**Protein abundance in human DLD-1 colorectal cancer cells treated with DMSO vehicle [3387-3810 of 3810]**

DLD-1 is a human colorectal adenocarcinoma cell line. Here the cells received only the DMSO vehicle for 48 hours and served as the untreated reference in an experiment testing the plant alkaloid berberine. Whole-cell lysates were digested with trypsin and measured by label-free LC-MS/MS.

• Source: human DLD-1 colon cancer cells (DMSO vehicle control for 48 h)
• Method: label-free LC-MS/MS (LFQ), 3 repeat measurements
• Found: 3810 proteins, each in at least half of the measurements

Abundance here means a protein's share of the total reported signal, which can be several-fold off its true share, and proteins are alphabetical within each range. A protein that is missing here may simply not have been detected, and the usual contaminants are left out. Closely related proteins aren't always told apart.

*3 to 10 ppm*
gene name	accession	name
AARS2	Q5JTZ9	Alanine--tRNA ligase, mitochondrial
ABHD16A	O95870	Phosphatidylserine lipase ABHD16A
ABHD6	Q9BV23	Monoacylglycerol lipase ABHD6
ABI2	Q9NYB9	Abl interactor 2
ACADS	P16219	Short-chain specific acyl-CoA dehydrogenase, mitochondrial
ACOT1/ACOT2	Q86TX2	Acyl-coenzyme A thioesterase 1
ACSF2	Q96CM8	Medium-chain acyl-CoA ligase ACSF2, mitochondrial
ACSL1	P33121	Long-chain-fatty-acid--CoA ligase 1
ACTR10	Q9NZ32	Actin-related protein 10
AFG2B	Q9BVQ7	ATPase family gene 2 protein homolog B
AFTPH	Q6ULP2	Aftiphilin
AGPAT5	Q9NUQ2	1-acyl-sn-glycerol-3-phosphate acyltransferase epsilon
AHR	P35869	Aryl hydrocarbon receptor
AIDA	Q96BJ3	Axin interactor, dorsalization-associated protein
AKAP1	Q92667	A-kinase anchor protein 1, mitochondrial
AKT1	P31749	RAC-alpha serine/threonine-protein kinase
ALDH6A1	Q02252	Methylmalonate-semialdehyde/malonate-semialdehyde dehydrogenase [acylating], mitochondrial
ALG5	Q9Y673	Dolichyl-phosphate beta-glucosyltransferase
ANAPC4	Q9UJX5	Anaphase-promoting complex subunit 4
ANAPC5	Q9UJX4	Anaphase-promoting complex subunit 5
ANKEF1	Q9NU02	Ankyrin repeat and EF-hand domain-containing protein 1
ARFGEF1	Q9Y6D6	Brefeldin A-inhibited guanine nucleotide-exchange protein 1
ARHGEF5	Q12774	Rho guanine nucleotide exchange factor 5
ARMC1	Q9NVT9	Armadillo repeat-containing protein 1
ARRDC1	Q8N5I2	Arrestin domain-containing protein 1
ASB9	Q96DX5	Ankyrin repeat and SOCS box protein 9
ASDURF	L0R819	ASNSD1 upstream open reading frame protein
ATG4B	Q9Y4P1	Cysteine protease ATG4B
ATXN3	P54252	Ataxin-3
AURKB	Q96GD4	Aurora kinase B
AVL9	Q8NBF6	Late secretory pathway protein AVL9 homolog
BABAM2	Q9NXR7	BRISC and BRCA1-A complex member 2
BAZ2A	Q9UIF9	Bromodomain adjacent to zinc finger domain protein 2A
BCKDHB	P21953	2-oxoisovalerate dehydrogenase subunit beta, mitochondrial
BET1L	Q9NYM9	BET1-like protein
BICD2	Q8TD16	Protein bicaudal D homolog 2
BRAT1	Q6PJG6	Integrator complex assembly factor BRAT1
BUD13	Q9BRD0	BUD13 homolog
C19orf25	Q9UFG5	UPF0449 protein C19orf25
C1orf122	Q6ZSJ8	Uncharacterized protein C1orf122
CAPN7	Q9Y6W3	Calpain-7
CAV1	Q03135	Caveolin-1
CCNB1	P14635	G2/mitotic-specific cyclin-B1
CDC23	Q9UJX2	Cell division cycle protein 23 homolog
CDIPT	O14735	CDP-diacylglycerol--inositol 3-phosphatidyltransferase
CDK12	Q9NYV4	Cyclin-dependent kinase 12
CDK5	Q00535	Cyclin-dependent kinase 5
CERS6	Q6ZMG9	Ceramide synthase 6
CERT1	Q9Y5P4	Ceramide transfer protein
CETN3	O15182	Centrin-3
CHAC2	Q8WUX2	Glutathione-specific gamma-glutamylcyclotransferase 2
CHD1L	Q86WJ1	Chromodomain-helicase-DNA-binding protein 1-like
CHD8	Q9HCK8	Chromodomain-helicase-DNA-binding protein 8
CHTF18	Q8WVB6	Chromosome transmission fidelity protein 18 homolog
CHUK	O15111	Inhibitor of nuclear factor kappa-B kinase subunit alpha
CKS2	P33552	Cyclin-dependent kinases regulatory subunit 2
CLP1	Q92989	Polyribonucleotide 5'-hydroxyl-kinase Clp1
CNNM3	Q8NE01	Metal transporter CNNM3
CNOT10	Q9H9A5	CCR4-NOT transcription complex subunit 10
CNOT11	Q9UKZ1	CCR4-NOT transcription complex subunit 11
COG1	Q8WTW3	Conserved oligomeric Golgi complex subunit 1
COG4	Q9H9E3	Conserved oligomeric Golgi complex subunit 4
COG5	Q9UP83	Conserved oligomeric Golgi complex subunit 5
COG6	Q9Y2V7	Conserved oligomeric Golgi complex subunit 6
COMTD1	Q86VU5	Catechol O-methyltransferase domain-containing protein 1
COX15	Q7KZN9	Heme A synthase COX15
COX7A2L	O14548	Cytochrome c oxidase subunit 7A2-like, mitochondrial
CRABP2	P29373	Cellular retinoic acid-binding protein 2
CSNK1D/CSNK1E	P48730	Casein kinase I isoform delta
CST7	O76096	Cystatin-F
CTR9	Q6PD62	RNA polymerase-associated protein CTR9 homolog
CTSZ	Q9UBR2	Cathepsin Z
CTU1	Q7Z7A3	Cytoplasmic tRNA 2-thiolation protein 1
CTU2	Q2VPK5	Cytoplasmic tRNA 2-thiolation protein 2
CUSTOS	Q96C57	Protein CUSTOS
CYFIP2	Q96F07	Cytoplasmic FMR1-interacting protein 2
DCAF8	Q5TAQ9	DDB1- and CUL4-associated factor 8
DDX31	Q9H8H2	ATP-dependent DNA helicase DDX31
DESI1	Q6ICB0	Desumoylating isopeptidase 1
DICER1	Q9UPY3	Endoribonuclease Dicer
DLG3	Q92796	Disks large homolog 3
DLGAP4	Q9Y2H0	Disks large-associated protein 4
DLGAP5	Q15398	Disks large-associated protein 5
DNAAF5	Q86Y56	Dynein axonemal assembly factor 5
DOCK7	Q96N67	Dedicator of cytokinesis protein 7
DSCC1	Q9BVC3	Sister chromatid cohesion protein DCC1
DSN1	Q9H410	Kinetochore-associated protein DSN1 homolog
DUS1L	Q6P1R4	tRNA-dihydrouridine(16/17) synthase [NAD(P)(+)]-like
DUS3L	Q96G46	tRNA-dihydrouridine(47) synthase [NAD(P)(+)]-like
DVL2	O14641	Segment polarity protein dishevelled homolog DVL-2
EARS2	Q5JPH6	Nondiscriminating glutamyl-tRNA synthetase EARS2, mitochondrial
ECE1	P42892	Endothelin-converting enzyme 1
EED	O75530	Polycomb protein EED
EEF2K	O00418	Eukaryotic elongation factor 2 kinase
EHBP1	Q8NDI1	EH domain-binding protein 1
EHMT2	Q96KQ7	Histone-lysine N-methyltransferase EHMT2
EIF4E2	O60573	Eukaryotic translation initiation factor 4E type 2
EML2	O95834	Echinoderm microtubule-associated protein-like 2
ENPP4	Q9Y6X5	Bis(5'-adenosyl)-triphosphatase ENPP4
EPB41L5	Q9HCM4	Band 4.1-like protein 5
EPN1	Q9Y6I3	Epsin-1
EPS15	P42566	Epidermal growth factor receptor substrate 15
ERCC3	P19447	General transcription and DNA repair factor IIH helicase/translocase subunit XPB
ERGIC3	Q9Y282	Endoplasmic reticulum-Golgi intermediate compartment protein 3
EXOC2	Q96KP1	Exocyst complex component 2
EXOC4	Q96A65	Exocyst complex component 4
EYA3	Q99504	Protein phosphatase EYA3
F8A1	P23610	40-kDa huntingtin-associated protein
FAH	P16930	Fumarylacetoacetase
FANCD2	Q9BXW9	Fanconi anemia group D2 protein
FARP1	Q9Y4F1	FERM, ARHGEF and pleckstrin domain-containing protein 1
FASTKD5	Q7L8L6	FAST kinase domain-containing protein 5, mitochondrial
FERMT1	Q9BQL6	Fermitin family homolog 1
FLAD1	Q8NFF5	FAD synthase
FNDC3A	Q9Y2H6	Fibronectin type-III domain-containing protein 3A
FOXK2	Q01167	Forkhead box protein K2
FRA10AC1	Q70Z53	Protein FRA10AC1
GATA6	Q92908	Transcription factor GATA-6
GATB	O75879	Glutamyl-tRNA(Gln) amidotransferase subunit B, mitochondrial
GATC	O43716	Glutamyl-tRNA(Gln) amidotransferase subunit C, mitochondrial
GEMIN6	Q8WXD5	Gem-associated protein 6
GLYR1	Q49A26	Cytokine-like nuclear factor N-PAC
GOLGA1	Q92805	Golgin subfamily A member 1
GOLM2	Q6P4E1	Protein GOLM2
GOLT1B	Q9Y3E0	Vesicle transport protein GOT1B
GOSR2	O14653	Golgi SNAP receptor complex member 2
GPATCH11	Q8N954	G patch domain-containing protein 11
GPC1	P35052	Glypican-1
GPHN	Q9NQX3	Gephyrin
GPN1	Q9HCN4	GPN-loop GTPase 1
GPN3	Q9UHW5	GPN-loop GTPase 3
GPX1	P07203	Glutathione peroxidase 1
GRK2	P25098	Beta-adrenergic receptor kinase 1
HAUS3	Q68CZ6	HAUS augmin-like complex subunit 3
HAX1	O00165	HCLS1-associated protein X-1
HDHD2	Q9H0R4	Haloacid dehalogenase-like hydrolase domain-containing protein 2
HIKESHI	Q53FT3	Protein Hikeshi
HMCES	Q96FZ2	Abasic site processing protein HMCES
HOXB9	P17482	Homeobox protein Hox-B9
HPGD	P15428	15-hydroxyprostaglandin dehydrogenase [NAD(+)]
HRAS	P01112	GTPase HRas
HS2ST1	Q7LGA3	Heparan sulfate 2-O-sulfotransferase 1
HSD17B7	P56937	3-keto-steroid reductase/17-beta-hydroxysteroid dehydrogenase 7
IBA57	Q5T440	Iron-sulfur cluster assembly factor IBA57, mitochondrial
IFNGR1	P15260	Interferon gamma receptor 1
IFT27	Q9BW83	Intraflagellar transport protein 27 homolog
INPP1	P49441	Inositol polyphosphate 1-phosphatase
INPPL1	O15357	Phosphatidylinositol 3,4,5-trisphosphate 5-phosphatase 2
INTS4	Q96HW7	Integrator complex subunit 4
IRF2BPL	Q9H1B7	Probable E3 ubiquitin-protein ligase IRF2BPL
ITCH	Q96J02	E3 ubiquitin-protein ligase Itchy homolog
ITPR2	Q14571	Inositol 1,4,5-trisphosphate-gated calcium channel ITPR2
JAK1	P23458	Tyrosine-protein kinase JAK1
KIF3B	O15066	Kinesin-like protein KIF3B
KLC4	Q9NSK0	Kinesin light chain 4
KTI12	Q96EK9	Protein KTI12 homolog
LAMB3	Q13751	Laminin subunit beta-3
LDAH	Q9H6V9	Lipid droplet-associated hydrolase
LHPP	Q9H008	Phospholysine phosphohistidine inorganic pyrophosphate phosphatase
LIMD1	Q9UGP4	LIM domain-containing protein 1
LMF2	Q9BU23	Lipase maturation factor 2
LRRC57	Q8N9N7	Leucine-rich repeat-containing protein 57
LYN	P07948	Tyrosine-protein kinase Lyn
MAOB	P27338	Amine oxidase [flavin-containing] B
MAP7D1	Q3KQU3	MAP7 domain-containing protein 1
MARS2	Q96GW9	Methionine--tRNA ligase, mitochondrial
MCU	Q8NE86	Calcium uniporter protein, mitochondrial
MEAK7	Q6P9B6	MTOR-associated protein MEAK7
MED20	Q9H944	Mediator of RNA polymerase II transcription subunit 20
MED22	Q15528	Mediator of RNA polymerase II transcription subunit 22
MED23	Q9ULK4	Mediator of RNA polymerase II transcription subunit 23
MED29	Q9NX70	Mediator of RNA polymerase II transcription subunit 29
MED4	Q9NPJ6	Mediator of RNA polymerase II transcription subunit 4
METTL15	A6NJ78	12S rRNA N(4)-cytidine methyltransferase METTL15
METTL16	Q86W50	RNA N(6)-adenosine-methyltransferase METTL16
MGME1	Q9BQP7	Mitochondrial genome maintenance exonuclease 1
MGST1	P10620	Microsomal glutathione S-transferase 1
MLH1	P40692	DNA mismatch repair protein Mlh1
MLST8	Q9BVC4	Target of rapamycin complex subunit LST8
MON2	Q7Z3U7	Protein MON2 homolog
MORC3	Q14149	MORC family CW-type zinc finger protein 3
MPP7	Q5T2T1	MAGUK p55 subfamily member 7
MRGBP	Q9NV56	MRG/MORF4L-binding protein
MRPL23	Q16540	Large ribosomal subunit protein uL23m
MRPL35	Q9NZE8	Large ribosomal subunit protein bL35m
MRPL40	Q9NQ50	Large ribosomal subunit protein mL40
MRPS33	Q9Y291	Small ribosomal subunit protein mS33
MST1R	Q04912	Macrophage-stimulating protein receptor
MT-ND4	P03905	NADH-ubiquinone oxidoreductase chain 4
MTUS1	Q9ULD2	Microtubule-associated tumor suppressor 1
MZT2B	Q6NZ67	Mitotic-spindle organizing protein 2B
NACC1	Q96RE7	Nucleus accumbens-associated protein 1
NADK2	Q4G0N4	NAD kinase 2, mitochondrial
NDC1	Q9BTX1	Nucleoporin NDC1
NDE1/NDEL1	Q9NXR1	Nuclear distribution protein nudE homolog 1
NDUFAF1	Q9Y375	Complex I intermediate-associated protein 30, mitochondrial
NDUFAF4	Q9P032	NADH dehydrogenase [ubiquinone] 1 alpha subcomplex assembly factor 4
NDUFB6	O95139	NADH dehydrogenase [ubiquinone] 1 beta subcomplex subunit 6
NECAP2	Q9NVZ3	Adaptin ear-binding coat-associated protein 2
NECTIN2	Q92692	Nectin-2
NEDD4L	Q96PU5	E3 ubiquitin-protein ligase NEDD4-like
NFYB	P25208	Nuclear transcription factor Y subunit beta
NHSL3	Q9P206	NHS-like protein 3
NME3	Q13232	Nucleoside diphosphate kinase 3
NR2C2AP	Q86WQ0	Nuclear receptor 2C2-associated protein
NSD2	O96028	Histone-lysine N-methyltransferase NSD2
NSMCE3	Q96MG7	Non-structural maintenance of chromosomes element 3 homolog
NSMCE4A	Q9NXX6	Non-structural maintenance of chromosomes element 4 homolog A
NUF2	Q9BZD4	Kinetochore protein Nuf2
NVL	O15381	Nuclear valosin-containing protein-like
NXT1/NXT2	Q9UKK6	NTF2-related export protein 1
OBSCN	Q5VST9	Obscurin
OGFOD3	Q6PK18	2-oxoglutarate and iron-dependent oxygenase domain-containing protein 3
ORC2	Q13416	Origin recognition complex subunit 2
ORC4	O43929	Origin recognition complex subunit 4
ORC6	Q9Y5N6	Origin recognition complex subunit 6
PAAF1	Q9BRP4	Proteasomal ATPase-associated factor 1
PAK4	O96013	Serine/threonine-protein kinase PAK 4
PALM2AKAP2	Q9Y2D5	PALM2-AKAP2 fusion protein
PARD6B	Q9BYG5	Partitioning defective 6 homolog beta
PBRM1	Q86U86	Protein polybromo-1
PDZD11	Q5EBL8	PDZ domain-containing protein 11
PEX3	P56589	Peroxisomal biogenesis factor 3
PFKFB2	O60825	6-phosphofructo-2-kinase/fructose-2,6-bisphosphatase 2
PIGK	Q92643	GPI-anchor transamidase
PIGT	Q969N2	GPI-anchor transamidase component PIGT
PIK3C2A	O00443	Phosphatidylinositol 4-phosphate 3-kinase C2 domain-containing subunit alpha
PIR	O00625	Pirin
PLCG1	P19174	1-phosphatidylinositol 4,5-bisphosphate phosphodiesterase gamma-1
PLPP2	O43688	Phospholipid phosphatase 2
PMF1	Q6P1K2	Polyamine-modulated factor 1
PNISR	Q8TF01	Arginine/serine-rich protein PNISR
PNPLA6	Q8IY17	Patatin-like phospholipase domain-containing protein 6
POLA2	Q14181	DNA polymerase alpha subunit B
POLE4	Q9NR33	DNA polymerase epsilon subunit 4
POLR1F	Q3B726	DNA-directed RNA polymerase I subunit RPA43
POLR2J/POLR2J3/POLR2J2	P52435	DNA-directed RNA polymerase II subunit RPB11-a
POLR2M	Q6EEV4	DNA-directed RNA polymerase II subunit GRINL1A, isoforms 4/5
POLR3A	O14802	DNA-directed RNA polymerase III subunit RPC1
POLRMT	O00411	DNA-directed RNA polymerase, mitochondrial
POU2F1	P14859	POU domain, class 2, transcription factor 1
PPFIBP2	Q8ND30	Liprin-beta-2
PPIC	P45877	Peptidyl-prolyl cis-trans isomerase C
PPP1R21	Q6ZMI0	Protein phosphatase 1 regulatory subunit 21
PRAF2	O60831	PRA1 family protein 2
PRKD2	Q9BZL6	Serine/threonine-protein kinase D2
PRORP	O15091	Mitochondrial ribonuclease P catalytic subunit
PRR14L	Q5THK1	Protein PRR14L
PRXL2A	Q9BRX8	Peroxiredoxin-like 2A
PSMB10	P40306	Proteasome subunit beta type-10
PSMB9	P28065	Proteasome subunit beta type-9
PTDSS1	P48651	Phosphatidylserine synthase 1
PUDP	Q08623	Pseudouridine-5'-phosphatase
RAB9A	P51151	Ras-related protein Rab-9A
RABEP1	Q15276	Rab GTPase-binding effector protein 1
RAF1	P04049	RAF proto-oncogene serine/threonine-protein kinase
RBBP5	Q15291	Retinoblastoma-binding protein 5
RBCK1	Q9BYM8	RanBP-type and C3HC4-type zinc finger-containing protein 1
RBPJ	Q06330	Recombining binding protein suppressor of hairless
RDH14	Q9HBH5	Retinol dehydrogenase 14
REEP4	Q9H6H4	Receptor expression-enhancing protein 4
REEP6	Q96HR9	Receptor expression-enhancing protein 6
REL	Q04864	Proto-oncogene c-Rel
RETREG3	Q86VR2	Reticulophagy regulator 3
REXO4	Q9GZR2	RNA exonuclease 4
RFK	Q969G6	Riboflavin kinase
RNF113A	O15541	E3 ubiquitin-protein ligase RNF113A
RPF1	Q9H9Y2	Ribosome production factor 1
RPP38	P78345	Ribonuclease P protein subunit p38
RPP40	O75818	Ribonuclease P protein subunit p40
RRAGC/RRAGD	Q9HB90	Ras-related GTP-binding protein C
S100A4	P26447	Protein S100-A4
SCAF1	Q9H7N4	Splicing factor, arginine/serine-rich 19
SCLY	Q96I15	Selenocysteine lyase
SCRN3	Q0VDG4	Secernin-3
SDR39U1	Q9NRG7	Epimerase family protein SDR39U1
SENP3	Q9H4L4	Sentrin-specific protease 3
SFSWAP	Q12872	Splicing factor, suppressor of white-apricot homolog
SH3BP4	Q9P0V3	SH3 domain-binding protein 4
SHOC2	Q9UQ13	Leucine-rich repeat protein SHOC-2
SLC1A1	P43005	Excitatory amino acid transporter 3
SLC29A1	Q99808	Equilibrative nucleoside transporter 1
SLC30A7	Q8NEW0	Zinc transporter 7
SLC4A7	Q9Y6M7	Sodium bicarbonate cotransporter 3
SMG1	Q96Q15	Serine/threonine-protein kinase SMG1
SMPD4	Q9NXE4	Sphingomyelin phosphodiesterase 4
SNX27	Q96L92	Sorting nexin-27
SP1	P08047	Transcription factor Sp1
SP3	Q02447	Transcription factor Sp3
SPAG5	Q96R06	Sperm-associated antigen 5
SPATS2	Q86XZ4	Spermatogenesis-associated serine-rich protein 2
SPRYD7	Q5W111	SPRY domain-containing protein 7
SPTY2D1	Q68D10	Protein SPT2 homolog
SRC	P12931	Proto-oncogene tyrosine-protein kinase Src
SRFBP1	Q8NEF9	Serum response factor-binding protein 1
SSH3	Q8TE77	Protein phosphatase Slingshot homolog 3
STAM2	O75886	Signal transducing adapter molecule 2
STARD10	Q9Y365	START domain-containing protein 10
STK38	Q15208	Serine/threonine-protein kinase 38
STX10	O60499	Syntaxin-10
SULT1A4/SULT1A3	P0DMN0	Sulfotransferase 1A4
SYTL2	Q9HCH5	Synaptotagmin-like protein 2
TAMM41	Q96BW9	Phosphatidate cytidylyltransferase, mitochondrial
TARBP2	Q15633	RISC-loading complex subunit TARBP2
TARS2	Q9BW92	Threonine--tRNA ligase, mitochondrial
TBP	P20226	TATA-box-binding protein
TCAF1	Q9Y4C2	TRPM8 channel-associated factor 1
TEX264	Q9Y6I9	Testis-expressed protein 264
TFCP2	Q12800	Alpha-globin transcription factor CP2
TFIP11	Q9UBB9	Tuftelin-interacting protein 11
THEM6	Q8WUY1	Protein THEM6
THNSL1	Q8IYQ7	Threonine synthase-like 1
TIMMDC1	Q9NPL8	Complex I assembly factor TIMMDC1, mitochondrial
TLE3	Q04726	Transducin-like enhancer protein 3
TMEM126A	Q9H061	Transmembrane protein 126A
TMEM14C	Q9P0S9	Transmembrane protein 14C
TMEM161A	Q9NX61	Transmembrane protein 161A
TMEM245	Q9H330	Transmembrane protein 245
TMEM30A	Q9NV96	Cell cycle control protein 50A
TMEM41B	Q5BJD5	Transmembrane protein 41B
TMF1	P82094	TATA element modulatory factor
TMX4	Q9H1E5	Thioredoxin-related transmembrane protein 4
TNFAIP8	O95379	Tumor necrosis factor alpha-induced protein 8
TNIK	Q9UKE5	TRAF2 and NCK-interacting protein kinase
TNPO2	O14787	Transportin-2
TP53RK	Q96S44	EKC/KEOPS complex subunit TP53RK
TPRKB	Q9Y3C4	EKC/KEOPS complex subunit TPRKB
TRADD	Q15628	Tumor necrosis factor receptor type 1-associated DEATH domain protein
TRMT10A	Q8TBZ6	tRNA methyltransferase 10 homolog A
TSPAN6	O43657	Tetraspanin-6
TTI2	Q6NXR4	TELO2-interacting protein 2
TUBGCP2	Q9BSJ2	Gamma-tubulin complex component 2
TWSG1	Q9GZX9	Twisted gastrulation protein homolog 1
UBE3C	Q15386	Ubiquitin-protein ligase E3C
UBE4B	O95155	Ubiquitin conjugation factor E4 B
UBL7	Q96S82	Ubiquitin-like protein 7
UFSP2	Q9NUQ7	Ufm1-specific protease 2
UNC119B	A6NIH7	Protein unc-119 homolog B
UPF2	Q9HAU5	Regulator of nonsense transcripts 2
UQCC1	Q9NVA1	Ubiquinol-cytochrome c reductase complex assembly factor 1
UQCC2	Q9BRT2	Ubiquinol-cytochrome c reductase complex assembly factor 2
URB2	Q14146	Unhealthy ribosome biogenesis protein 2 homolog
UTP25	Q68CQ4	U3 small nucleolar RNA-associated protein 25 homolog
UXT	Q9UBK9	Protein UXT
VAC14	Q08AM6	Protein VAC14 homolog
VEZF1	Q14119	Vascular endothelial zinc finger 1
VPS18	Q9P253	Vacuolar protein sorting-associated protein 18 homolog
VPS33B	Q9H267	Vacuolar protein sorting-associated protein 33B
VPS37A	Q8NEZ2	Vacuolar protein sorting-associated protein 37A
VPS51	Q9UID3	Vacuolar protein sorting-associated protein 51 homolog
VRK2	Q86Y07	Serine/threonine-protein kinase VRK2
WASHC3	Q9Y3C0	WASH complex subunit 3
WBP2	Q969T9	WW domain-binding protein 2
WDR45B	Q5MNZ6	WD repeat domain phosphoinositide-interacting protein 3
WDR48	Q8TAF3	WD repeat-containing protein 48
YPEL5	P62699	Protein yippee-like 5
YRDC	Q86U90	Threonylcarbamoyl-AMP synthase
YTHDF1	Q9BYJ9	YTH domain-containing family protein 1
ZFYVE16	Q7Z3T8	Zinc finger FYVE domain-containing protein 16
ZNF148	Q9UQR1	Zinc finger protein 148
ZNF185	O15231	Zinc finger protein 185
ZNF24	P17028	Zinc finger protein 24
ZNF330	Q9Y3S2	Zinc finger protein 330
ZNF428	Q96B54	Zinc finger protein 428
ZWINT	O95229	Outer kinetochore KNL1 complex subunit ZWINT

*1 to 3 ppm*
symbol	protein id	protein name
ANKRD22	Q5VYY1	Ankyrin repeat domain-containing protein 22
CCDC97	Q96F63	Coiled-coil domain-containing protein 97
CDC34	P49427	Ubiquitin-conjugating enzyme E2 R1
CDCA3	Q99618	Cell division cycle-associated protein 3
CDCA8	Q53HL2	Borealin
CENPK	Q9BS16	Centromere protein K
CENPX	A8MT69	Centromere protein X
CEP97	Q8IW35	Centrosomal protein of 97 kDa
CFAP36	Q96G28	Cilia- and flagella-associated protein 36
CSNK1G2/CSNK1G3/CSNK1G1	P78368	Casein kinase I isoform gamma-2
E2F4	Q16254	Transcription factor E2F4
EXOC6B	Q9Y2D4	Exocyst complex component 6B
F13A1	P00488	Coagulation factor XIII A chain
FYCO1	Q9BQS8	FYVE and coiled-coil domain-containing protein 1
GALNT6	Q8NCL4	Polypeptide N-acetylgalactosaminyltransferase 6
GSTCD	Q8NEC7	Glutathione S-transferase C-terminal domain-containing protein
GTPBP6	O43824	Putative GTP-binding protein 6
HEATR6	Q6AI08	HEAT repeat-containing protein 6
INCENP	Q9NQS7	Inner centromere protein
INTS6	Q9UL03	Integrator complex subunit 6
ITPRID2	P28290	Protein ITPRID2
KIAA2013	Q8IYS2	Uncharacterized protein KIAA2013
KLF16	Q9BXK1	Krueppel-like factor 16
LIMCH1	Q9UPQ0	LIM and calponin homology domains-containing protein 1
MAEA	Q7L5Y9	E3 ubiquitin-protein transferase MAEA
MAP1LC3B2/MAP1LC3B/MAP1LC3A	A6NCE7	Microtubule-associated protein 1 light chain 3 beta 2
MAPK8	P45983	Mitogen-activated protein kinase 8
MAPK9/MAPK10	P45984	Mitogen-activated protein kinase 9
MCCC1	Q96RQ3	Methylcrotonoyl-CoA carboxylase subunit alpha, mitochondrial
MET	P08581	Hepatocyte growth factor receptor
MLLT3	P42568	Protein AF-9
MOCS2	O96033	Molybdopterin synthase sulfur carrier subunit
MPC2	O95563	Mitochondrial pyruvate carrier 2
MTFP1	Q9UDX5	Mitochondrial fission process protein 1
NBAS	A2RRP1	NBAS subunit of NRZ tethering complex
NCK1	P16333	SH2/SH3 adapter protein NCK1
NFYA	P23511	Nuclear transcription factor Y subunit alpha
NGLY1	Q96IV0	Peptide-N(4)-(N-acetyl-beta-glucosaminyl)asparagine amidase
OXLD1	Q5BKU9	Oxidoreductase-like domain-containing protein 1
PALLD	Q8WX93	Palladin
PARP9	Q8IXQ6	Protein mono-ADP-ribosyltransferase PARP9
PPM1F	P49593	Protein phosphatase 1F
PPP2R5A	Q15172	Serine/threonine-protein phosphatase 2A 56 kDa regulatory subunit alpha isoform
PRPF18	Q99633	Pre-mRNA-splicing factor 18
RAB3B	P20337	Ras-related protein Rab-3B
RARS2	Q5T160	Probable arginine--tRNA ligase, mitochondrial
RBMX2	Q9Y388	RNA-binding motif protein, X-linked 2
RMND5A	Q9H871	E3 ubiquitin-protein transferase RMND5A
SAMD4B	Q5PRF9	Protein Smaug homolog 2
SIRT6	Q8N6T7	NAD-dependent protein deacylase sirtuin-6
SLC25A17	O43808	Peroxisomal membrane protein PMP34
SPAG1	Q07617	Sperm-associated antigen 1
STK4	Q13043	Serine/threonine-protein kinase 4
TAF5	Q15542	Transcription initiation factor TFIID subunit 5
TFAP4	Q01664	Transcription factor AP-4
TMEM41A	Q96HV5	Transmembrane protein 41A
TRMT2A	Q8IZ69	tRNA (uracil-5-)-methyltransferase homolog A
VPS13C	Q709C8	Intermembrane lipid transfer protein VPS13C
WLS	Q5T9L3	Protein wntless homolog